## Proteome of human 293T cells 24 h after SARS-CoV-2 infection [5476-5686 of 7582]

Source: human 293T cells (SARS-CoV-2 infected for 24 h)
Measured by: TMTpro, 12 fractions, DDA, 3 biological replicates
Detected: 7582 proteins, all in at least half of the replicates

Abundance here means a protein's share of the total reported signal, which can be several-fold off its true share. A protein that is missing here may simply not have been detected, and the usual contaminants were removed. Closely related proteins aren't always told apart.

CCL20 C-C motif chemokine 20 [P78556]: 5.8 ppm
COBLL1 Cordon-bleu protein-like 1 [Q53SF7]: 5.8 ppm
MLLT10 Protein AF-10 [P55197]: 5.8 ppm
ABCC5 ATP-binding cassette sub-family C member 5 [O15440]: 5.8 ppm
DAPK3 Death-associated protein kinase 3 [O43293]: 5.8 ppm
CEP72 Centrosomal protein of 72 kDa [Q9P209]: 5.7 ppm
TRMT61B tRNA (adenine(58)-N(1))-methyltransferase, mitochondrial [Q9BVS5]: 5.7 ppm
MMP15 Matrix metalloproteinase-15 [P51511]: 5.7 ppm
CREG1 Protein CREG1 [O75629]: 5.7 ppm
DOT1L Histone-lysine N-methyltransferase, H3 lysine-79 specific [Q8TEK3]: 5.7 ppm
BBS4 BBSome complex member BBS4 [Q96RK4]: 5.7 ppm
GINS2 DNA replication complex GINS protein PSF2 [Q9Y248]: 5.7 ppm
SLC35A2 UDP-galactose translocator [P78381]: 5.7 ppm
CDC42EP4 Cdc42 effector protein 4 [Q9H3Q1]: 5.7 ppm
C11orf54 Ester hydrolase C11orf54 [Q9H0W9]: 5.7 ppm
ARL15 ADP-ribosylation factor-like protein 15 [Q9NXU5]: 5.7 ppm
RAD1 Cell cycle checkpoint protein RAD1 [O60671]: 5.7 ppm
CASTOR2 Cytosolic arginine sensor for mTORC1 subunit 2 [A6NHX0]: 5.7 ppm
MAN2A2 Alpha-mannosidase 2x [P49641]: 5.7 ppm
PPP1R18 Phostensin [Q6NYC8]: 5.6 ppm
GBA2 Non-lysosomal glucosylceramidase [Q9HCG7]: 5.6 ppm
CKAP2L Cytoskeleton-associated protein 2-like [Q8IYA6]: 5.6 ppm
RHOB Rho-related GTP-binding protein RhoB [P62745]: 5.6 ppm
DOCK6 Dedicator of cytokinesis protein 6 [Q96HP0]: 5.6 ppm
GLIPR2 Golgi-associated plant pathogenesis-related protein 1 [Q9H4G4]: 5.6 ppm
S100A9 Protein S100-A9 [P06702]: 5.6 ppm
GGA3 ADP-ribosylation factor-binding protein GGA3 [Q9NZ52]: 5.6 ppm
AAK1 AP2-associated protein kinase 1 [Q2M2I8]: 5.6 ppm
C2 Complement C2 [P06681]: 5.6 ppm
DNMT3B DNA (cytosine-5)-methyltransferase 3B [Q9UBC3]: 5.6 ppm
SLC35F2 Solute carrier family 35 member F2 [Q8IXU6]: 5.6 ppm
ATXN1L Ataxin-1-like [P0C7T5]: 5.6 ppm
CDR2 Cerebellar degeneration-related protein 2 [Q01850]: 5.6 ppm
ZNF286A Zinc finger protein 286A [Q9HBT8]: 5.6 ppm
LMBR1 Limb region 1 protein homolog [Q8WVP7]: 5.6 ppm
HECTD4 Probable E3 ubiquitin-protein ligase HECTD4 [Q9Y4D8]: 5.6 ppm
PAGR1 PAXIP1-associated glutamate-rich protein 1 [Q9BTK6]: 5.6 ppm
ADCY6 Adenylate cyclase type 6 [O43306]: 5.6 ppm
RBM4B RNA-binding protein 4B [Q9BQ04]: 5.6 ppm
WRAP53 Telomerase Cajal body protein 1 [Q9BUR4]: 5.6 ppm
CEP192 Centrosomal protein of 192 kDa [Q8TEP8]: 5.6 ppm
FAM133B Protein FAM133B [Q5BKY9]: 5.5 ppm
PDSS1 All trans-polyprenyl-diphosphate synthase PDSS1 [Q5T2R2]: 5.5 ppm
DYNC2I1 Cytoplasmic dynein 2 intermediate chain 1 [Q8WVS4]: 5.5 ppm
SMAD3 Mothers against decapentaplegic homolog 3 [P84022]: 5.5 ppm
STAMBP STAM-binding protein [O95630]: 5.5 ppm
HOXB9 Homeobox protein Hox-B9 [P17482]: 5.5 ppm
TEPSIN AP-4 complex accessory subunit Tepsin [Q96N21]: 5.5 ppm
ULK3 Serine/threonine-protein kinase ULK3 [Q6PHR2]: 5.5 ppm
SLC30A7 Zinc transporter 7 [Q8NEW0]: 5.5 ppm
BCL7C B-cell CLL/lymphoma 7 protein family member C [Q8WUZ0]: 5.5 ppm
GAN Gigaxonin [Q9H2C0]: 5.5 ppm
CFH Complement factor H [P08603]: 5.5 ppm
STEAP2 Metalloreductase STEAP2 [Q8NFT2]: 5.5 ppm
ERCC6 DNA excision repair protein ERCC-6 [Q03468]: 5.5 ppm
SENP6 Sentrin-specific protease 6 [Q9GZR1]: 5.5 ppm
NCOA3 Nuclear receptor coactivator 3 [Q9Y6Q9]: 5.5 ppm
SYNM Synemin [O15061]: 5.5 ppm
ARHGAP21 Rho GTPase-activating protein 21 [Q5T5U3]: 5.5 ppm
CCNDBP1 Cyclin-D1-binding protein 1 [O95273]: 5.4 ppm
KANK2 KN motif and ankyrin repeat domain-containing protein 2 [Q63ZY3]: 5.4 ppm
NGRN Neugrin [Q9NPE2]: 5.4 ppm
DIPK2A Divergent protein kinase domain 2A [Q8NDZ4]: 5.4 ppm
INSR Insulin receptor [P06213]: 5.4 ppm
ZNF646 Zinc finger protein 646 [O15015]: 5.4 ppm
BCORL1 BCL-6 corepressor-like protein 1 [Q5H9F3]: 5.4 ppm
POT1 Protection of telomeres protein 1 [Q9NUX5]: 5.4 ppm
ARVCF Splicing regulator ARVCF [O00192]: 5.4 ppm
SLC25A46 Mitochondrial outer membrane protein SLC25A46 [Q96AG3]: 5.4 ppm
GALT Galactose-1-phosphate uridylyltransferase [P07902]: 5.4 ppm
SLC18B1 MFS-type transporter SLC18B1 [Q6NT16]: 5.4 ppm
DPM3 Dolichol-phosphate mannosyltransferase subunit 3 [Q9P2X0]: 5.4 ppm
LRCH3 DISP complex protein LRCH3 [Q96II8]: 5.4 ppm
PAG1 Phosphoprotein associated with glycosphingolipid-enriched microdomains 1 [Q9NWQ8]: 5.4 ppm
SLC5A3 Sodium/myo-inositol cotransporter [P53794]: 5.4 ppm
SLC39A1 Zinc transporter ZIP1 [Q9NY26]: 5.4 ppm
NBR1 Next to BRCA1 gene 1 protein [Q14596]: 5.4 ppm
RBP1 Retinol-binding protein 1 [P09455]: 5.4 ppm
RNF121 E3 ubiquitin ligase RNF121 [Q9H920]: 5.4 ppm
MCRIP2 MAPK regulated corepressor interacting protein 2 [Q9BUT9]: 5.4 ppm
BLTP3A Bridge-like lipid transfer protein family member 3A [Q6BDS2]: 5.4 ppm
POM121 Nuclear envelope pore membrane protein POM 121 [Q96HA1]: 5.4 ppm
H2BC1 Histone H2B type 1-A [Q96A08]: 5.4 ppm
TAF4 Transcription initiation factor TFIID subunit 4 [O00268]: 5.4 ppm
ADAM15 Disintegrin and metalloproteinase domain-containing protein 15 [Q13444]: 5.4 ppm
ACSS1 Acetyl-coenzyme A synthetase 2-like, mitochondrial [Q9NUB1]: 5.3 ppm
EPC1 Enhancer of polycomb homolog 1 [Q9H2F5]: 5.3 ppm
MDP1 Magnesium-dependent phosphatase 1 [Q86V88]: 5.3 ppm
MANBA Beta-mannosidase [O00462]: 5.3 ppm
SDHAF3 Succinate dehydrogenase assembly factor 3, mitochondrial [Q9NRP4]: 5.3 ppm
MFGE8 Lactadherin [Q08431]: 5.3 ppm
HDAC3 Histone deacetylase 3 [O15379]: 5.3 ppm
VPS35L VPS35 endosomal protein-sorting factor-like [Q7Z3J2]: 5.3 ppm
SDC2 Syndecan-2 [P34741]: 5.3 ppm
C11orf68 UPF0696 protein C11orf68 [Q9H3H3]: 5.3 ppm
OSTF1 Osteoclast-stimulating factor 1 [Q92882]: 5.3 ppm
POLB DNA polymerase beta [P06746]: 5.3 ppm
MED26 Mediator of RNA polymerase II transcription subunit 26 [O95402]: 5.3 ppm
FEM1B Protein fem-1 homolog B [Q9UK73]: 5.3 ppm
PROM1 Prominin-1 [O43490]: 5.3 ppm
ZNF655 Zinc finger protein 655 [Q8N720]: 5.3 ppm
SALL1 Sal-like protein 1 [Q9NSC2]: 5.3 ppm
ZBTB21 Zinc finger and BTB domain-containing protein 21 [Q9ULJ3]: 5.3 ppm
ARSA Arylsulfatase A [P15289]: 5.3 ppm
MFSD5 Molybdate-anion transporter [Q6N075]: 5.2 ppm
AFAP1 Actin filament-associated protein 1 [Q8N556]: 5.2 ppm
CASP9 Caspase-9 [P55211]: 5.2 ppm
TBC1D10A TBC1 domain family member 10A [Q9BXI6]: 5.2 ppm
GPAM Glycerol-3-phosphate acyltransferase 1, mitochondrial [Q9HCL2]: 5.2 ppm
AIFM2 Ferroptosis suppressor protein 1 [Q9BRQ8]: 5.2 ppm
AMBRA1 Activating molecule in BECN1-regulated autophagy protein 1 [Q9C0C7]: 5.2 ppm
Q6ZSR9 Uncharacterized protein FLJ45252: 5.2 ppm
ANGPTL3 Angiopoietin-related protein 3 [Q9Y5C1]: 5.2 ppm
PMS1 PMS1 protein homolog 1 [P54277]: 5.2 ppm
KIF18A Kinesin-like protein KIF18A [Q8NI77]: 5.2 ppm
TMEM222 Transmembrane protein 222 [Q9H0R3]: 5.2 ppm
MBD1 Methyl-CpG-binding domain protein 1 [Q9UIS9]: 5.2 ppm
CXorf38 Uncharacterized protein CXorf38 [Q8TB03]: 5.2 ppm
SRSF8 Serine/arginine-rich splicing factor 8 [Q9BRL6]: 5.2 ppm
MGMT Methylated-DNA--protein-cysteine methyltransferase [P16455]: 5.2 ppm
STARD3 StAR-related lipid transfer protein 3 [Q14849]: 5.2 ppm
NFATC3 Nuclear factor of activated T-cells, cytoplasmic 3 [Q12968]: 5.2 ppm
ANKRD26 Ankyrin repeat domain-containing protein 26 [Q9UPS8]: 5.2 ppm
FBXL20 F-box/LRR-repeat protein 20 [Q96IG2]: 5.2 ppm
ZEB1 Zinc finger E-box-binding homeobox 1 [P37275]: 5.2 ppm
FST Follistatin [P19883]: 5.2 ppm
NAV2 Neuron navigator 2 [Q8IVL1]: 5.2 ppm
RGS19 Regulator of G-protein signaling 19 [P49795]: 5.2 ppm
ZNF317 Zinc finger protein 317 [Q96PQ6]: 5.2 ppm
CEP290 Centrosomal protein of 290 kDa [O15078]: 5.2 ppm
PIK3R1 Phosphatidylinositol 3-kinase regulatory subunit alpha [P27986]: 5.1 ppm
RAB6C Ras-related protein Rab-6C [Q9H0N0]: 5.1 ppm
KLHL15 Kelch-like protein 15 [Q96M94]: 5.1 ppm
OTUB2 Ubiquitin thioesterase OTUB2 [Q96DC9]: 5.1 ppm
SGO2 Shugoshin 2 [Q562F6]: 5.1 ppm
EXO1 Exonuclease 1 [Q9UQ84]: 5.1 ppm
INPP5A Inositol polyphosphate-5-phosphatase A [Q14642]: 5.1 ppm
SNX14 Sorting nexin-14 [Q9Y5W7]: 5.1 ppm
MRTFB Myocardin-related transcription factor B [Q9ULH7]: 5.1 ppm
ZNF836 Zinc finger protein 836 [Q6ZNA1]: 5.1 ppm
CCDC9 Coiled-coil domain-containing protein 9 [Q9Y3X0]: 5.1 ppm
GNAO1 Guanine nucleotide-binding protein G(o) subunit alpha [P09471]: 5.1 ppm
OFD1 Centriole and centriolar satellite protein OFD1 [O75665]: 5.1 ppm
FHIP2A FHF complex subunit HOOK interacting protein 2A [Q5W0V3]: 5.1 ppm
FCGRT IgG receptor FcRn large subunit p51 [P55899]: 5.1 ppm
COMMD5 COMM domain-containing protein 5 [Q9GZQ3]: 5.1 ppm
CAVIN1 Caveolae-associated protein 1 [Q6NZI2]: 5 ppm
GGPS1 Geranylgeranyl pyrophosphate synthase [O95749]: 5 ppm
CFAP36 Cilia- and flagella-associated protein 36 [Q96G28]: 5 ppm
NKAPD1 Uncharacterized protein NKAPD1 [Q6ZUT1]: 5 ppm
ARNT Aryl hydrocarbon receptor nuclear translocator [P27540]: 5 ppm
SMPD1 Sphingomyelin phosphodiesterase [P17405]: 5 ppm
CUTC Copper homeostasis protein cutC homolog [Q9NTM9]: 5 ppm
AVEN Cell death regulator Aven [Q9NQS1]: 5 ppm
ERAP2 Endoplasmic reticulum aminopeptidase 2 [Q6P179]: 5 ppm
ARPP19 cAMP-regulated phosphoprotein 19 [P56211]: 5 ppm
PFKFB2 6-phosphofructo-2-kinase/fructose-2,6-bisphosphatase 2 [O60825]: 5 ppm
SUMF1 Formylglycine-generating enzyme [Q8NBK3]: 5 ppm
PIK3C2B Phosphatidylinositol 4-phosphate 3-kinase C2 domain-containing subunit beta [O00750]: 5 ppm
GALNT4 Polypeptide N-acetylgalactosaminyltransferase 4 [Q8N4A0]: 5 ppm
EIF2AK3 Eukaryotic translation initiation factor 2-alpha kinase 3 [Q9NZJ5]: 5 ppm
TEAD1 Transcriptional enhancer factor TEF-1 [P28347]: 5 ppm
PANK2 Pantothenate kinase 2, mitochondrial [Q9BZ23]: 5 ppm
PAM Peptidyl-glycine alpha-amidating monooxygenase [P19021]: 5 ppm
DCAF10 DDB1- and CUL4-associated factor 10 [Q5QP82]: 5 ppm
LMBRD2 G-protein coupled receptor-associated protein LMBRD2 [Q68DH5]: 5 ppm
AP5B1 AP-5 complex subunit beta-1 [Q2VPB7]: 5 ppm
SERINC3 Serine incorporator 3 [Q13530]: 5 ppm
HMGCS2 Hydroxymethylglutaryl-CoA synthase, mitochondrial [P54868]: 5 ppm
SERPINE1 Plasminogen activator inhibitor 1 [P05121]: 5 ppm
AJUBA LIM domain-containing protein ajuba [Q96IF1]: 5 ppm
PCDH9 Protocadherin-9 [Q9HC56]: 5 ppm
CHD6 Chromodomain-helicase-DNA-binding protein 6 [Q8TD26]: 5 ppm
BRCA1 Breast cancer type 1 susceptibility protein [P38398]: 5 ppm
MAGI1 Membrane-associated guanylate kinase, WW and PDZ domain-containing protein 1 [Q96QZ7]: 4.9 ppm
ENPP4 Bis(5'-adenosyl)-triphosphatase ENPP4 [Q9Y6X5]: 4.9 ppm
ZMYND11 Zinc finger MYND domain-containing protein 11 [Q15326]: 4.9 ppm
AP1AR AP-1 complex-associated regulatory protein [Q63HQ0]: 4.9 ppm
SAV1 Protein salvador homolog 1 [Q9H4B6]: 4.9 ppm
PPP1R13B Apoptosis-stimulating of p53 protein 1 [Q96KQ4]: 4.9 ppm
SAPCD2 Suppressor APC domain-containing protein 2 [Q86UD0]: 4.9 ppm
SMUG1 Single-strand selective monofunctional uracil DNA glycosylase [Q53HV7]: 4.9 ppm
RBPMS2 RNA-binding protein with multiple splicing 2 [Q6ZRY4]: 4.9 ppm
TPM2 Tropomyosin beta chain [P07951]: 4.9 ppm
CDK2AP1 Cyclin-dependent kinase 2-associated protein 1 [O14519]: 4.9 ppm
PKP1 Plakophilin-1 [Q13835]: 4.9 ppm
FGL1 Fibrinogen-like protein 1 [Q08830]: 4.9 ppm
DCP1B mRNA-decapping enzyme 1B [Q8IZD4]: 4.9 ppm
ARRB1 Beta-arrestin-1 [P49407]: 4.9 ppm
SIRT2 NAD-dependent protein deacetylase sirtuin-2 [Q8IXJ6]: 4.9 ppm
PPL Periplakin [O60437]: 4.9 ppm
ELOVL2 Very long chain fatty acid elongase 2 [Q9NXB9]: 4.9 ppm
PRKAR2B cAMP-dependent protein kinase type II-beta regulatory subunit [P31323]: 4.9 ppm
BNIP3L BCL2/adenovirus E1B 19 kDa protein-interacting protein 3-like [O60238]: 4.8 ppm
CEP41 Centrosomal protein of 41 kDa [Q9BYV8]: 4.8 ppm
PKMYT1 Membrane-associated tyrosine- and threonine-specific cdc2-inhibitory kinase [Q99640]: 4.8 ppm
GNG12 Guanine nucleotide-binding protein G(I)/G(S)/G(O) subunit gamma-12 [Q9UBI6]: 4.8 ppm
MLLT3 Protein AF-9 [P42568]: 4.8 ppm
ELF2 ETS-related transcription factor Elf-2 [Q15723]: 4.8 ppm
CDC25C M-phase inducer phosphatase 3 [P30307]: 4.8 ppm
PDSS2 All trans-polyprenyl-diphosphate synthase PDSS2 [Q86YH6]: 4.8 ppm
CADPS2 Calcium-dependent secretion activator 2 [Q86UW7]: 4.8 ppm
TTC33 Tetratricopeptide repeat protein 33 [Q6PID6]: 4.8 ppm
RBPMS RNA-binding protein with multiple splicing [Q93062]: 4.8 ppm
GATA4 Transcription factor GATA-4 [P43694]: 4.8 ppm
PRTFDC1 Phosphoribosyltransferase domain-containing protein 1 [Q9NRG1]: 4.8 ppm
FBXO9 F-box only protein 9 [Q9UK97]: 4.8 ppm
LLGL2 LLGL scribble cell polarity complex component 2 [Q6P1M3]: 4.8 ppm
PEX26 Peroxisome assembly protein 26 [Q7Z412]: 4.8 ppm
KCT2 Keratinocyte-associated transmembrane protein 2 [Q8NC54]: 4.8 ppm
OSTM1 Osteopetrosis-associated transmembrane protein 1 [Q86WC4]: 4.8 ppm